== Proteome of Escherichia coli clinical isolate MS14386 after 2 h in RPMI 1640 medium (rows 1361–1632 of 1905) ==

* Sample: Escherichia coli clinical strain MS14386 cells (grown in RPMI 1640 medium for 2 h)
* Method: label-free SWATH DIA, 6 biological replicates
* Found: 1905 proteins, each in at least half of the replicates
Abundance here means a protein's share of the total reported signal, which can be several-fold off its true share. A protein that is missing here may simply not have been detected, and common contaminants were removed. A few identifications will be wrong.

* Phosphotransferase RcsD (rcsD)	28 ppm
* Lipopolysaccharide export system permease protein LptF (lptF)	28 ppm
* Protease 2 (ptrB)	28 ppm
* Putative aminohydrolase SsnA (ssnA)	28 ppm
* Recombination-associated protein RdgC (rdgC)	28 ppm
* Putative gluconeogenesis factor (ybhK)	28 ppm
* Hydrogenase 1 maturation protease (hyaD)	28 ppm
* UDP-N-acetylenolpyruvoylglucosamine reductase (murB)	28 ppm
* Hydrogenase-2 operon protein HybA (hybA)	28 ppm
* Xylulose kinase (xylB)	28 ppm
* Thioesterase 1/protease 1/lysophospholipase L1 (tesA)	28 ppm
* Endonuclease V (nfi)	28 ppm
* C4-dicarboxylate transporter DcuA (dcuA)	28 ppm
* Acetylornithine deacetylase (argE)	28 ppm
* Probable phospholipid transport protein YdbH (ydbH)	27 ppm
* Trp operon repressor (trpR)	27 ppm
* Probable L,D-transpeptidase YcfS (ycfS)	27 ppm
* Altronate dehydratase (uxaA)	27 ppm
* Glutathione/L-cysteine transport system ATP-binding/permease protein CydD (cydD)	27 ppm
* HTH-type transcriptional regulator TreR (treR)	27 ppm
* Tol-Pal system protein TolA (tolA)	27 ppm
* Threonylcarbamoyl-AMP synthase (tsaC)	27 ppm
* ECF RNA polymerase sigma-E factor (rpoE)	27 ppm
* Cell division protein FtsP (ftsP)	27 ppm
* 1-deoxy-D-xylulose 5-phosphate reductoisomerase (dxr)	27 ppm
* Intermembrane phospholipid transporter YhdP (yhdP)	26 ppm
* Chromosome partition protein MukE (mukE)	26 ppm
* tRNA pseudouridine synthase B (truB)	26 ppm
* Uncharacterized GST-like protein YibF (yibF)	26 ppm
* Thymidylate kinase (tmk)	26 ppm
* UvrABC system protein C (uvrC)	26 ppm
* Corrinoid adenosyltransferase (btuR)	26 ppm
* S-formylglutathione hydrolase YeiG (yeiG)	26 ppm
* Probable hypoxanthine oxidase XdhD (xdhD)	26 ppm
* HTH-type transcriptional repressor CsqR (csqR)	26 ppm
* Cytochrome c-type biogenesis protein CcmE (ccmE)	26 ppm
* 3-ketoacyl-CoA thiolase FadI (fadI)	26 ppm
* Nicotinate phosphoribosyltransferase (pncB)	26 ppm
* Protein translocase subunit SecF (secF)	26 ppm
* UDP-N-acetyl-D-mannosamine dehydrogenase (wecC)	25 ppm
* 4-diphosphocytidyl-2-C-methyl-D-erythritol kinase (ispE)	25 ppm
* Ribosomal silencing factor RsfS (rsfS)	25 ppm
* Cell division protein FtsX (ftsX)	25 ppm
* Nicotinate-nucleotide--dimethylbenzimidazole phosphoribosyltransferase (cobT)	25 ppm
* Antitoxin PrlF (prlF)	25 ppm
* Der GTPase-activating protein YihI (yihI)	25 ppm
* DNA-binding transcriptional dual regulator ModE (modE)	25 ppm
* HTH-type transcriptional repressor NsrR (nsrR)	25 ppm
* Zinc uptake regulation protein (zur)	25 ppm
* Phospholipase A1 (pldA)	25 ppm
* Fructose-6-phosphate aldolase 2 (fsaB)	25 ppm
* Glutamate racemase (murI)	25 ppm
* Uncharacterized HTH-type transcriptional regulator YeiE (yeiE)	25 ppm
* Nitrate reductase molybdenum cofactor assembly chaperone NarJ (narJ)	25 ppm
* Farnesyl diphosphate synthase (ispA)	25 ppm
* NADPH-dependent ferric-chelate reductase (yqjH)	25 ppm
* Xanthine-guanine phosphoribosyltransferase (gpt)	25 ppm
* DnaA regulatory inactivator Hda (hda)	24 ppm
* Putative glutamine amidotransferase YafJ (yafJ)	24 ppm
* tRNA threonylcarbamoyladenosine biosynthesis protein TsaB (tsaB)	24 ppm
* Transcriptional regulator MntR (mntR)	24 ppm
* Cysteine desulfurase CsdA (csdA)	24 ppm
* Lipoprotein 28 (nlpA)	24 ppm
* Ribosomal RNA large subunit methyltransferase H (rlmH)	24 ppm
* Guanosine-5'-triphosphate,3'-diphosphate pyrophosphatase (gppA)	24 ppm
* Putative RNA-binding protein YbcJ (ybcJ)	24 ppm
* Cyclic di-GMP phosphodiesterase PdeL (pdeL)	24 ppm
* UPF0047 protein YjbQ (yjbQ)	24 ppm
* Sec-independent protein translocase protein TatB (tatB)	24 ppm
* 2-dehydro-3-deoxygluconokinase (kdgK)	24 ppm
* RepFIB replication protein A (repB)	24 ppm
* Homoserine O-succinyltransferase (metAS)	24 ppm
* Tellurite methyltransferase (tehB)	24 ppm
* Apolipoprotein N-acyltransferase (lnt)	24 ppm
* Glycerophosphodiester phosphodiesterase, cytoplasmic (ugpQ)	24 ppm
* 2-oxoadipate dioxygenase/decarboxylase (ydcJ)	24 ppm
* Bifunctional (p)ppGpp synthase/hydrolase SpoT (spoT)	24 ppm
* PanD regulatory factor (panZ)	24 ppm
* Biopolymer transport protein ExbB (exbB)	24 ppm
* Murein peptide amidase A (mpaA)	24 ppm
* N-succinylarginine dihydrolase (astB)	23 ppm
* Sugar phosphatase YbiV (ybiV)	23 ppm
* Uncharacterized protein YbjD (ybjD)	23 ppm
* Lipopolysaccharide glucosyltransferase WaaG (waaG)	23 ppm
* Protein SseB (sseB)	23 ppm
* Cation efflux system protein CusB (cusB)	23 ppm
* Lactose operon repressor (lacI)	23 ppm
* Molybdopterin synthase sulfur carrier subunit (moaD)	23 ppm
* Dipeptide and tripeptide permease A (dtpA)	23 ppm
* Protein-export membrane protein SecG (secG)	22 ppm
* Glutarate 2-hydroxylase (glaH)	22 ppm
* N-acetylneuraminate anomerase NanQ (nanQ)	22 ppm
* Replication-associated recombination protein A (rarA)	22 ppm
* 1,4-dihydroxy-2-naphthoyl-CoA hydrolase (menI)	22 ppm
* Transcriptional repressor IclR (iclR)	22 ppm
* dTDP-glucose 4,6-dehydratase 2 (rffG)	22 ppm
* dTTP/UTP pyrophosphatase (yhdE)	22 ppm
* Zinc transport protein ZntB (zntB)	22 ppm
* Uncharacterized protein YbiU (ybiU)	22 ppm
* Nucleoside permease NupC (nupC)	22 ppm
* Putative dehydratase subunit YjiM (yjiM)	22 ppm
* Peptidoglycan-associated lipoprotein (pal)	22 ppm
* Galactonate operon transcriptional repressor (dgoR)	22 ppm
* UPF0229 protein YeaH (yeaH)	22 ppm
* Uncharacterized protein in traD-traI intergenic region (P18355)	22 ppm
* Fructose-1-phosphate phosphatase YqaB (yqaB)	22 ppm
* Cation efflux system protein CusA (cusA)	22 ppm
* Putative Lon protease homolog (ycbZ)	21 ppm
* Protein translocase subunit SecY (secY)	21 ppm
* Transcriptional regulatory protein BasR (basR)	21 ppm
* Peptidoglycan D,D-transpeptidase MrdA (mrdA)	21 ppm
* Probable phosphatase YcdX (ycdX)	21 ppm
* Cation efflux system protein CusC (cusC)	21 ppm
* Putative colanic acid biosynthesis glycosyltransferase WcaL (wcaL)	21 ppm
* Aminodeoxychorismate synthase component 1 (pabB)	21 ppm
* D-erythrose-4-phosphate dehydrogenase (epd)	21 ppm
* (S)-ureidoglycine aminohydrolase (allE)	21 ppm
* Octanoyltransferase (lipB)	21 ppm
* Carnitinyl-CoA dehydratase (caiD)	21 ppm
* Protein YnjB (ynjB)	21 ppm
* Putative lipopolysaccharide biosynthesis O-acetyl transferase WbbJ (wbbJ)	21 ppm
* UPF0125 protein RatB (ratB)	21 ppm
* Glutathione/L-cysteine transport system ATP-binding/permease protein CydC (cydC)	21 ppm
* tRNA (guanosine(18)-2'-O)-methyltransferase (trmH)	21 ppm
* Uncharacterized N-acetyltransferase YjgM (yjgM)	21 ppm
* Acetolactate synthase isozyme 1 large subunit (ilvB)	21 ppm
* Methionine import ATP-binding protein MetN (metN)	21 ppm
* DNA-binding transcriptional regulator BolA (bolA)	21 ppm
* 23S rRNA 5-hydroxycytidine C2501 synthase (rlhA)	21 ppm
* Alanine racemase, biosynthetic (alr)	21 ppm
* Uxu operon transcriptional regulator (uxuR)	21 ppm
* 1,6-anhydro-N-acetylmuramyl-L-alanine amidase AmpD (ampD)	21 ppm
* 5-oxoprolinase subunit A (pxpA)	21 ppm
* Flavodoxin YqcA (yqcA)	20 ppm
* Multifunctional CCA protein (cca)	20 ppm
* Type-1 fimbrial protein, A chain (fimA)	20 ppm
* Lipopolysaccharide heptosyltransferase 1 (waaC)	20 ppm
* 2-octaprenyl-6-methoxyphenol hydroxylase (ubiH)	20 ppm
* Cold shock-like protein CspG (cspG)	20 ppm
* tRNA (cytidine(34)-2'-O)-methyltransferase (trmL)	20 ppm
* Hydrogenase 2 maturation protease (hybD)	20 ppm
* tRNA sulfurtransferase (thiI)	20 ppm
* UPF0053 inner membrane protein YfjD (yfjD)	20 ppm
* Cystathionine gamma-synthase (metB)	20 ppm
* RutC family protein YoaB (yoaB)	20 ppm
* Uncharacterized ABC transporter ATP-binding protein YejF (yejF)	20 ppm
* Sensor histidine kinase CpxA (cpxA)	20 ppm
* Oxygen-dependent coproporphyrinogen-III oxidase (hemF)	20 ppm
* Cysteine synthase B (cysM)	20 ppm
* Leu/Ile/Val-binding protein (livJ)	20 ppm
* Medium/long-chain acyl-CoA thioesterase YigI (yigI)	20 ppm
* Putative colanic acid biosynthesis glycosyl transferase WcaI (wcaI)	20 ppm
* Uncharacterized protein YjjA (yjjA)	20 ppm
* Molybdopterin-synthase adenylyltransferase (moeB)	19 ppm
* Uracil-DNA glycosylase (ung)	19 ppm
* O-antigen ligase (waaL)	19 ppm
* Deoxyribose operon repressor (deoR)	19 ppm
* Multidrug resistance protein MdtB (mdtB)	19 ppm
* Uncharacterized lipoprotein GfcB (gfcB)	19 ppm
* Probable iron export ATP-binding protein FetA (fetA)	19 ppm
* Bacterial microcompartment shell protein EutM (eutM)	19 ppm
* Transcriptional regulator YqjI (yqjI)	19 ppm
* Heat shock protein 15 (hslR)	19 ppm
* Uncharacterized protein YfhG (yfhG)	19 ppm
* HTH-type transcriptional regulator MetR (metR)	19 ppm
* Phage shock protein B (pspB)	19 ppm
* PTS system N,N'-diacetylchitobiose-specific EIIB component (chbB)	19 ppm
* Uncharacterized protein YbcH (ybcH)	19 ppm
* Acetyltransferase YpeA (ypeA)	19 ppm
* Thiol:disulfide interchange protein DsbE (dsbE)	19 ppm
* Iron-sulfur cluster assembly protein CyaY (cyaY)	19 ppm
* OriC-binding nucleoid-associated protein (cnu)	18 ppm
* Formate dehydrogenase H (fdhF)	18 ppm
* N-acetylmuramoyl-L-alanine amidase AmiC (amiC)	18 ppm
* N-acetyl-D-glucosamine kinase (nagK)	18 ppm
* Type 1 fimbrin D-mannose specific adhesin (fimH)	18 ppm
* Lipopolysaccharide heptosyltransferase 3 (waaQ)	18 ppm
* Probable diguanylate cyclase DgcQ (dgcQ)	18 ppm
* Deoxyguanosinetriphosphate triphosphohydrolase (dgt)	18 ppm
* DNA-binding protein Fis (fis)	18 ppm
* UPF0283 membrane protein YcjF (ycjF)	18 ppm
* DNA primase (dnaG)	18 ppm
* Enterobactin synthase component B (entB)	18 ppm
* Uncharacterized protein YigA (yigA)	18 ppm
* HTH-type transcriptional repressor CytR (cytR)	18 ppm
* DNA polymerase III subunit psi (holD)	18 ppm
* Holliday junction branch migration complex subunit RuvA (ruvA)	18 ppm
* Uncharacterized protein YaiW (yaiW)	18 ppm
* Glycogen debranching enzyme (glgX)	18 ppm
* Esterase YjfP (yjfP)	18 ppm
* NAD-capped RNA hydrolase NudC (nudC)	18 ppm
* 2-succinyl-5-enolpyruvyl-6-hydroxy-3-cyclohexene-1-carboxylate synthase (menD)	18 ppm
* Lipopolysaccharide assembly protein A (lapA)	18 ppm
* Inducible ornithine decarboxylase (speF)	18 ppm
* Co-chaperone protein DjlA (djlA)	18 ppm
* Outer membrane protein assembly factor BamE (bamE)	18 ppm
* Nitrate/nitrite sensor protein NarX (narX)	18 ppm
* Uncharacterized Nudix hydrolase NudL (nudL)	18 ppm
* Xylose isomerase (xylA)	17 ppm
* Phenylacetaldehyde dehydrogenase (feaB)	17 ppm
* Isoaspartyl peptidase (iaaA)	17 ppm
* Glutaredoxin 1 (grxA)	17 ppm
* ATP-dependent RNA helicase HrpB (hrpB)	17 ppm
* DNA-binding transcriptional repressor Mlc (mlc)	17 ppm
* Probable multidrug ABC transporter ATP-binding protein YbhF (ybhF)	17 ppm
* Lipopolysaccharide core heptose(I) kinase WaaP (waaP)	17 ppm
* Probable HTH-type transcriptional regulator YhaJ (yhaJ)	17 ppm
* Protein nucleotidyltransferase SelO (selO)	17 ppm
* Bis(5'-nucleosyl)-tetraphosphatase [symmetrical] (apaH)	17 ppm
* L-threonine dehydratase catabolic TdcB (tdcB)	17 ppm
* HTH-type transcriptional repressor RspR (rspR)	17 ppm
* Uncharacterized electron transport protein YkgF (ykgF)	17 ppm
* Ras-like GTPase YcjX (ycjX)	17 ppm
* Putative pre-16S rRNA nuclease (yqgF)	17 ppm
* Uncharacterized protein YbhP (ybhP)	17 ppm
* Membrane-bound lytic murein transglycosylase A (mltA)	17 ppm
* DnaA initiator-associating protein DiaA (diaA)	17 ppm
* Iron-sulfur cluster assembly protein SufA (sufA)	17 ppm
* Inner membrane protein YejM (yejM)	17 ppm
* RNA polymerase sigma factor RpoS (rpoS)	17 ppm
* Ribosomal large subunit pseudouridine synthase C (rluC)	17 ppm
* Endonuclease 4 (nfo)	17 ppm
* Sulfur carrier protein TusA (tusA)	17 ppm
* Uncharacterized protein YcgB (ycgB)	17 ppm
* Uncharacterized HTH-type transcriptional regulator YciT (yciT)	16 ppm
* HTH-type transcriptional regulator CueR (cueR)	16 ppm
* Protoporphyrinogen IX dehydrogenase [quinone] (hemG)	16 ppm
* UPF0482 protein YnfB (ynfB)	16 ppm
* 3'-5' ssDNA/RNA exonuclease TatD (tatD)	16 ppm
* [Ribosomal protein uS5]-alanine N-acetyltransferase (rimJ)	16 ppm
* Ribosome-associated ATPase (rbbA)	16 ppm
* Inner membrane protein YccF (yccF)	16 ppm
* UPF0597 protein YhaM (yhaM)	16 ppm
* HTH-type transcriptional regulator GalR (galR)	16 ppm
* Ribonuclease P protein component (rnpA)	16 ppm
* Glutamate/aspartate import ATP-binding protein GltL (gltL)	16 ppm
* TraK lipoprotein (traK)	16 ppm
* NADH-quinone oxidoreductase subunit L (nuoL)	16 ppm
* Sensor histidine kinase RcsC (rcsC)	16 ppm
* Large-conductance mechanosensitive channel (mscL)	16 ppm
* Exodeoxyribonuclease 10 (exoX)	16 ppm
* Uncharacterized oxidoreductase YbbO (ybbO)	16 ppm
* Mlc titration factor A (mtfA)	16 ppm
* Hydrogenase maturation factor HypD (hypD)	16 ppm
* Pyridoxal phosphate phosphatase YbhA (ybhA)	16 ppm
* Glutathione import ATP-binding protein GsiA (gsiA)	16 ppm
* Cold shock-like protein CspD (cspD)	16 ppm
* Uncharacterized protein YiiQ (yiiQ)	16 ppm
* UDP-4-amino-4-deoxy-L-arabinose--oxoglutarate aminotransferase (arnB)	16 ppm
* Uncharacterized protein YqjK (yqjK)	15 ppm
* Universal stress protein C (uspC)	15 ppm
* Uncharacterized protein YehS (yehS)	15 ppm
* Uncharacterized lipoprotein YajI (yajI)	15 ppm
* Arsenate reductase (arsC)	15 ppm
* Inosine/xanthosine triphosphatase (yjjX)	15 ppm
* Zinc chaperone YeiR (yeiR)	15 ppm
* Dephospho-CoA kinase (coaE)	15 ppm
* LPS-assembly lipoprotein LptM (lptM)	15 ppm
* Lipopolysaccharide export system protein LptC (lptC)	15 ppm
* Cell shape-determining protein MreC (mreC)	15 ppm
* Transcriptional repressor FrmR (frmR)	15 ppm
* Fe(3+) ions import ATP-binding protein FbpC (fbpC)	15 ppm
* Probable phosphoglycerate mutase GpmB (gpmB)	15 ppm
* Oxygen-dependent choline dehydrogenase (betA)	15 ppm
* 3-isopropylmalate dehydratase small subunit (leuD)	15 ppm
* Transcriptional regulatory protein YpdB (ypdB)	14 ppm
* Lipopolysaccharide assembly protein B (lapB)	14 ppm
* Uncharacterized protein YbdF (ybdF)	14 ppm
* Nicotinamidase (pncA)	14 ppm
* Lipid A 1-diphosphate synthase (lpxT)	14 ppm
* Uncharacterized chaperone protein YegD (yegD)	14 ppm
* Uncharacterized protein YejA (yejA)	14 ppm